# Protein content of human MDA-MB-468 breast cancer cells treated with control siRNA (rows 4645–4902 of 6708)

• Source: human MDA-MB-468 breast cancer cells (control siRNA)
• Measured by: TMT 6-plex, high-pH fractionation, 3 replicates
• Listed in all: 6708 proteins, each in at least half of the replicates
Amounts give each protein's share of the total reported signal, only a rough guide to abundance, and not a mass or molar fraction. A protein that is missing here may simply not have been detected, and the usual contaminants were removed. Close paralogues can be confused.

Bcl-2-like protein 1 (BCL2L1): 21 ppm; tRNA 2'-phosphotransferase 1 (TRPT1): 21 ppm; Ribonuclease H1 (RNASEH1): 21 ppm; Ribosomal biogenesis factor (RBIS): 21 ppm; Serine/threonine-protein kinase greatwall (MASTL): 21 ppm; A-kinase anchor protein 17A (AKAP17A): 21 ppm; Protein FAM8A1 (FAM8A1): 21 ppm; Glycerol-3-phosphate acyltransferase 4 (GPAT4): 21 ppm; Putative heat shock protein HSP 90-alpha A4 (HSP90AA4P): 21 ppm; Peroxisomal 2,4-dienoyl-CoA reductase [(3E)-enoyl-CoA-producing] (DECR2): 21 ppm; Mothers against decapentaplegic homolog 2 (SMAD2): 21 ppm.
SLIT-ROBO Rho GTPase-activating protein 1 (SRGAP1): 21 ppm; NADH dehydrogenase [ubiquinone] 1 beta subcomplex subunit 1 (NDUFB1): 21 ppm; Transcription initiation factor TFIID subunit 2 (TAF2): 21 ppm; Ubiquitin-conjugating enzyme E2 J2 (UBE2J2): 21 ppm; Kinesin-like protein KIF13A (KIF13A): 21 ppm; Phosphatidylinositol 3-kinase regulatory subunit alpha (PIK3R1): 21 ppm; Melanoma-associated antigen 6 (MAGEA6): 21 ppm; Podocalyxin (PODXL): 21 ppm; RING finger and SPRY domain-containing protein 1 (RSPRY1): 21 ppm; Phosphatidylinositol-3,5-bisphosphate 3-phosphatase MTMR2 (MTMR2): 21 ppm; ADP-ribosylation factor-like protein 6 (ARL6): 21 ppm.
Integrin beta-6 (ITGB6): 21 ppm; Platelet-activating factor acetylhydrolase 2, cytoplasmic (PAFAH2): 21 ppm; Exonuclease 3'-5' domain-containing protein 2 (EXD2): 21 ppm; Mitochondrial ribonuclease P catalytic subunit (PRORP): 21 ppm; E3 ubiquitin-protein ligase RNF14 (RNF14): 21 ppm; Ribonuclease P protein subunit p25 (RPP25): 21 ppm; Ketohexokinase (KHK): 21 ppm; Maternal embryonic leucine zipper kinase (MELK): 21 ppm; Histone-lysine N-methyltransferase SETD1A (SETD1A): 21 ppm; Tyrosine-protein kinase FRK (FRK): 21 ppm; Histone chaperone ASF1B (ASF1B): 21 ppm.
mRNA export factor GLE1 (GLE1): 21 ppm; Deoxycytidine kinase (DCK): 21 ppm; Butyrophilin subfamily 3 member A1 (BTN3A1): 20 ppm; Calcium/calmodulin-dependent protein kinase kinase 2 (CAMKK2): 20 ppm; Transmembrane protein 160 (TMEM160): 20 ppm; N(6)-adenosine-methyltransferase non-catalytic subunit METTL14 (METTL14): 20 ppm; Zinc finger protein 830 (ZNF830): 20 ppm; DNA-directed RNA polymerases I, II, and III subunit RPABC5 (POLR2L): 20 ppm; Growth factor receptor-bound protein 10 (GRB10): 20 ppm; Arginine/serine-rich coiled-coil protein 2 (RSRC2): 20 ppm; Serine/threonine-protein kinase Nek7 (NEK7): 20 ppm.
DnaJ homolog subfamily C member 17 (DNAJC17): 20 ppm; Tetratricopeptide repeat protein 33 (TTC33): 20 ppm; Histone deacetylase 8 (HDAC8): 20 ppm; Transcription elongation factor, mitochondrial (TEFM): 20 ppm; WW domain binding protein VOPP1 (VOPP1): 20 ppm; Protein archease (ZBTB8OS): 20 ppm; E3 ubiquitin-protein ligase TRIM32 (TRIM32): 20 ppm; Copine-7 (CPNE7): 20 ppm; Armadillo-like helical domain-containing protein 3 (ARMH3): 20 ppm; Recombining binding protein suppressor of hairless (RBPJ): 20 ppm; COMM domain-containing protein 10 (COMMD10): 20 ppm.
Sorting nexin-18 (SNX18): 20 ppm; Copper homeostasis protein cutC homolog (CUTC): 20 ppm; Histone deacetylase complex subunit SAP30 (SAP30): 20 ppm; Protein phosphatase 1 regulatory subunit 16A (PPP1R16A): 20 ppm; Hepatocyte growth factor receptor (MET): 20 ppm; Ankyrin repeat domain-containing protein 54 (ANKRD54): 20 ppm; Family with sequence similarity 3, member A, isoform CRA_c (FAM3A): 20 ppm; Glutamate-rich protein 1 (ERICH1): 20 ppm; COMM domain-containing protein 7 (COMMD7): 20 ppm; DISP complex protein LRCH3 (LRCH3): 20 ppm; EGF-containing fibulin-like extracellular matrix protein 1 (EFEMP1): 20 ppm.
Transcription elongation factor A protein-like 3 (TCEAL3): 20 ppm; Zinc finger and BTB domain-containing protein 7A (ZBTB7A): 20 ppm; V-type proton ATPase 116 kDa subunit a 2 (ATP6V0A2): 20 ppm; Lysine-specific demethylase 9 (RSBN1): 20 ppm; MARVEL domain-containing protein 3 (MARVELD3): 20 ppm; E3 ubiquitin-protein ligase TRIM65 (TRIM65): 20 ppm; Threonine synthase-like 1 (THNSL1): 20 ppm; EF-hand calcium-binding domain-containing protein 14 (EFCAB14): 20 ppm; Equilibrative nucleobase transporter 1 (SLC43A3): 20 ppm; Ly6/PLAUR domain-containing protein 3 (LYPD3): 20 ppm; Ribonuclease H2 subunit B (RNASEH2B): 20 ppm.
SEC14-like protein 1 (SEC14L1): 20 ppm; Reticulophagy regulator 3 (RETREG3): 20 ppm; Protein ITPRID2 (ITPRID2): 20 ppm; Protein MIX23 (MIX23): 20 ppm; Bromodomain adjacent to zinc finger domain protein 2B (BAZ2B): 20 ppm; tRNA (adenine(58)-N(1))-methyltransferase catalytic subunit TRMT61A (TRMT61A): 20 ppm; Small ribosomal subunit protein uS3m (MRPS24): 20 ppm; B-cell lymphoma 3 protein (BCL3): 20 ppm; Centrosome-associated protein 350 (CEP350): 20 ppm; Engulfment and cell motility protein 2 (ELMO2): 20 ppm; RalBP1-associated Eps domain-containing protein 2 (REPS2): 20 ppm.
General transcription factor IIE subunit 1 (GTF2E1): 20 ppm; NEDD4-like E3 ubiquitin-protein ligase WWP2 (WWP2): 20 ppm; Heme oxygenase 1 (HMOX1): 20 ppm; BRCA2-interacting transcriptional repressor EMSY (EMSY): 20 ppm; Integrator complex subunit 7 (INTS7): 20 ppm; UPF0690 protein C1orf52 (C1orf52): 20 ppm; Protein SAAL1 (SAAL1): 20 ppm; Calmin (CLMN): 20 ppm; MAGUK p55 subfamily member 2 (MPP2): 20 ppm; BLOC-2 complex member HPS5 (HPS5): 20 ppm; Histone-lysine N-methyltransferase 2B (KMT2B): 20 ppm.
Dehydrogenase/reductase SDR family member 7 (DHRS7): 20 ppm; Tetratricopeptide repeat protein 9C (TTC9C): 20 ppm; Protein BANP (BANP): 20 ppm; LIM domain-containing protein 1 (LIMD1): 20 ppm; D-beta-hydroxybutyrate dehydrogenase, mitochondrial (BDH1): 20 ppm; Motile sperm domain-containing protein 1 (MOSPD1): 20 ppm; DNA-directed RNA polymerase III subunit RPC6 (POLR3F): 20 ppm; Chitobiosyldiphosphodolichol beta-mannosyltransferase (ALG1): 19 ppm; Nucleoside diphosphate kinase A (NME1): 19 ppm; Glycerol-3-phosphate dehydrogenase 1-like protein (GPD1L): 19 ppm; GTP-binding protein 10 (GTPBP10): 19 ppm.
Transmembrane protein 41B (TMEM41B): 19 ppm; N-acetylglucosamine-1-phosphotransferase subunits alpha/beta (GNPTAB): 19 ppm; Glycine N-acyltransferase-like protein 2 (GLYATL2): 19 ppm; Dynactin subunit 5 (DCTN5): 19 ppm; Protein zwilch homolog (ZWILCH): 19 ppm; Ubiquinone biosynthesis protein COQ9, mitochondrial (COQ9): 19 ppm; CCR4-NOT transcription complex subunit 2 (CNOT2): 19 ppm; Integrator complex subunit 5 (INTS5): 19 ppm; Aprataxin (APTX): 19 ppm; Serine beta-lactamase-like protein LACTB, mitochondrial (LACTB): 19 ppm; Pleckstrin-2 (PLEK2): 19 ppm.
Ubiquitin-associated protein 1 (UBAP1): 19 ppm; Ubiquitin-conjugating enzyme E2 A (UBE2A): 19 ppm; Pleckstrin homology domain-containing family A member 2 (PLEKHA2): 19 ppm; Probable tRNA(His) guanylyltransferase (THG1L): 19 ppm; WD repeat domain-containing protein 83 (WDR83): 19 ppm; Protein kinase C zeta type (PRKCZ): 19 ppm; Protein kintoun (DNAAF2): 19 ppm; Thyroid transcription factor 1-associated protein 26 (CCDC59): 19 ppm; Caspase-7 (CASP7): 19 ppm; T-complex protein 11-like protein 1 (TCP11L1): 19 ppm; NADH dehydrogenase [ubiquinone] 1 alpha subcomplex assembly factor 3 (NDUFAF3): 19 ppm.
NADH dehydrogenase (ubiquinone) complex I, assembly factor 6 (NDUFAF6): 19 ppm; Unconventional myosin-Va (MYO5A): 19 ppm; Rab GTPase-activating protein 1-like (RABGAP1L): 19 ppm; 5'-deoxynucleotidase HDDC2 (HDDC2): 19 ppm; Pre-mRNA-splicing factor SLU7 (SLU7): 19 ppm; DET1- and DDB1-associated protein 1 (DDA1): 19 ppm; CCR4-NOT transcription complex subunit 4 (CNOT4): 19 ppm; E3 ubiquitin-protein ligase ZNRF2 (ZNRF2): 19 ppm; C-Maf-inducing protein (CMIP): 19 ppm; Sharpin (SHARPIN): 19 ppm; 2-(3-amino-3-carboxypropyl)histidine synthase subunit 2 (DPH2): 19 ppm.
Single-stranded DNA-binding protein 3 (SSBP3): 19 ppm; NF-kappa-B inhibitor-like protein 1 (NFKBIL1): 19 ppm; Junction-mediating and -regulatory protein (JMY): 19 ppm; Helicase SRCAP (SRCAP): 19 ppm; Arf-GAP with SH3 domain, ANK repeat and PH domain-containing protein 1 (ASAP1): 19 ppm; Large ribosomal subunit protein mL54 (MRPL54): 19 ppm; Ubiquitin-conjugating enzyme E2 Z (UBE2Z): 19 ppm; Cytochrome c oxidase assembly protein COX11, mitochondrial (COX11): 19 ppm; Ubiquitin-like modifier-activating enzyme 7 (UBA7): 19 ppm; Phosphatidylinositol-3,5-bisphosphate 3-phosphatase MTMR3 (MTMR3): 19 ppm; Solute carrier family 25 member 35 (SLC25A35): 19 ppm.
Ribosomal RNA processing protein 36 homolog (RRP36): 19 ppm; Ubiquitin carboxyl-terminal hydrolase BAP1 (BAP1): 19 ppm; 40S small subunit processome assembly factor 1 (FSAF1): 19 ppm; Deoxyguanosine kinase, mitochondrial (DGUOK): 19 ppm; F-box only protein 21 (FBXO21): 19 ppm; WD repeat domain phosphoinositide-interacting protein 3 (WDR45B): 19 ppm; Mitochondrial dynamics protein MID51 (MIEF1): 19 ppm; Non-homologous end-joining factor 1 (NHEJ1): 19 ppm; ATP synthase subunit s, mitochondrial (DMAC2L): 19 ppm; Zinc finger protein 292 (ZNF292): 19 ppm; FXYD domain-containing ion transport regulator 3 (FXYD3): 19 ppm.
Putative monooxygenase p33MONOX (KIAA1191): 19 ppm; Atlastin-1 (ATL1): 19 ppm; Phosphatidylinositol 4,5-bisphosphate 3-kinase catalytic subunit alpha isoform (PIK3CA): 19 ppm; Microtubule-associated protein 1B (MAP1B): 19 ppm; TGF-beta-activated kinase 1 and MAP3K7-binding protein 2 (TAB2): 19 ppm; Dynein light chain 2, cytoplasmic (DYNLL2): 19 ppm; 18S rRNA aminocarboxypropyltransferase (TSR3): 19 ppm; Myogenesis-regulating glycosidase (MYORG): 19 ppm; Tubulin alpha chain-like 3 (TUBAL3): 19 ppm; COMM domain-containing protein 4 (COMMD4): 19 ppm; Calcium and integrin-binding protein 1 (CIB1): 19 ppm.
LYR motif-containing protein 4 (LYRM4): 19 ppm; Pre-mRNA-splicing factor 18 (PRPF18): 19 ppm; Glycosaminoglycan xylosylkinase (FAM20B): 18 ppm; Ubiquitin-conjugating enzyme E2 R2 (UBE2R2): 18 ppm; Integrator complex subunit 14 (INTS14): 18 ppm; Serine/threonine-protein kinase TAO1 (TAOK1): 18 ppm; Focadhesin (FOCAD): 18 ppm; Uncharacterized protein C6orf47 (C6orf47): 18 ppm; Gamma-synuclein (SNCG): 18 ppm; Pituitary tumor-transforming gene 1 protein-interacting protein (PTTG1IP): 18 ppm; cGMP-specific 3',5'-cyclic phosphodiesterase (PDE5A): 18 ppm.
Protein arginine N-methyltransferase 7 (PRMT7): 18 ppm; ETS domain-containing transcription factor ERF (ERF): 18 ppm; Trinucleotide repeat-containing gene 18 protein (TNRC18): 18 ppm; Nuclear factor related to kappa-B-binding protein (NFRKB): 18 ppm; TRAF-interacting protein with FHA domain-containing protein A (TIFA): 18 ppm; Connector enhancer of kinase suppressor of ras 1 (CNKSR1): 18 ppm; Presenilin-associated rhomboid-like protein, mitochondrial (PARL): 18 ppm; Secretory carrier-associated membrane protein 4 (SCAMP4): 18 ppm; Tripartite motif-containing protein 59 (TRIM59-IFT80): 18 ppm; Protein YIPF6 (YIPF6): 18 ppm; Protein phosphatase 1 regulatory subunit 3D (PPP1R3D): 18 ppm.
Peroxisomal membrane protein PEX16 (PEX16): 18 ppm; Receptor-interacting serine/threonine-protein kinase 2 (RIPK2): 18 ppm; Zinc finger protein 609 (ZNF609): 18 ppm; E3 ubiquitin-protein ligase MARCHF5 (MARCHF5): 18 ppm; ADP-ribosylation factor-like protein 2-binding protein (ARL2BP): 18 ppm; TBC1 domain family member 2B (TBC1D2B): 18 ppm; WW domain-containing adapter protein with coiled-coil (WAC): 18 ppm; Mitogen-activated protein kinase kinase kinase kinase 2 (MAP4K2): 18 ppm; WD repeat-containing protein 55 (WDR55): 18 ppm; Myosin regulatory light chain 12B (MYL12B): 18 ppm; Nucleoporin NUP42 (NUP42): 18 ppm.
Actin filament-associated protein 1 (AFAP1): 18 ppm; Membrane-bound glycerophospholipid O-acyltransferase 1 (MBOAT1): 18 ppm; Twisted gastrulation protein homolog 1 (TWSG1): 18 ppm; Isoaspartyl peptidase/L-asparaginase (ASRGL1): 18 ppm; NLR family member X1 (NLRX1): 18 ppm; Ephrin type-B receptor 2 (EPHB2): 18 ppm; Ubiquitin-associated domain-containing protein 1 (UBAC1): 18 ppm; ORM1-like protein 2 (ORMDL2): 18 ppm; LIM domain-binding protein 1 (LDB1): 18 ppm; Protein-lysine N-trimethyltransferase SMYD5 (SMYD5): 18 ppm; Interferon-related developmental regulator 2 (IFRD2): 18 ppm.
Tuftelin (TUFT1): 18 ppm; Zinc transporter ZIP11 (SLC39A11): 18 ppm; DnaJ homolog subfamily C member 16 (DNAJC16): 18 ppm; Protein SCAI (SCAI): 18 ppm; Antileukoproteinase (SLPI): 18 ppm; Disintegrin and metalloproteinase domain-containing protein 15 (ADAM15): 18 ppm; Large ribosomal subunit protein mL66 (MRPS18A): 18 ppm; Calcyphosin (CAPS): 18 ppm; Vesicle transport protein SFT2C (SFT2D3): 18 ppm; Zinc finger protein 611 (ZNF611): 18 ppm; Inactive tyrosine-protein kinase PRAG1 (PRAG1): 18 ppm.
Peroxisomal membrane protein PEX13 (PEX13): 18 ppm; Protein CUSTOS (C12orf43): 18 ppm; Protein tweety homolog 3 (TTYH3): 18 ppm; Protein yippee-like 5 (YPEL5): 18 ppm; Arginine-glutamic acid dipeptide repeats protein (RERE): 18 ppm; DNA-directed RNA polymerases I, II, and III subunit RPABC2 (POLR2F): 18 ppm; 1-acylglycerol-3-phosphate O-acyltransferase ABHD5 (ABHD5): 18 ppm; Ral GTPase-activating protein subunit alpha-1 (RALGAPA1): 18 ppm; Ras association domain-containing protein 2 (RASSF2): 18 ppm; Large ribosomal subunit protein bL32m (MRPL32): 18 ppm; Lysophospholipid acyltransferase 5 (LPCAT3): 18 ppm.
TOM1-like protein 2 (TOM1L2): 18 ppm; Protein transport protein Sec61 subunit gamma (SEC61G): 18 ppm; Glutamyl-tRNA(Gln) amidotransferase subunit C, mitochondrial (H0YIV9): 18 ppm; Protein Mis18-alpha (MIS18A): 18 ppm; Gamma-aminobutyric acid receptor-associated protein (GABARAP): 18 ppm; Distal membrane-arm assembly complex protein 2 (DMAC2): 18 ppm; Uncharacterized protein C15orf39 (C15orf39): 18 ppm; Histone acetyltransferase KAT2A (KAT2A): 18 ppm; IQ motif and SEC7 domain-containing protein 2 (IQSEC2): 18 ppm; Dedicator of cytokinesis protein 11 (DOCK11): 18 ppm; Casein kinase I isoform gamma-3 (CSNK1G3): 18 ppm.
E3 SUMO-protein ligase NSE2 (NSMCE2): 18 ppm; Optic atrophy 3 protein (OPA3): 18 ppm; Butyrophilin subfamily 3 member A2 (BTN3A2): 18 ppm; Ribosomal protein S6 kinase alpha-5 (RPS6KA5): 18 ppm; Coiled-coil domain-containing protein 90B, mitochondrial (CCDC90B): 18 ppm.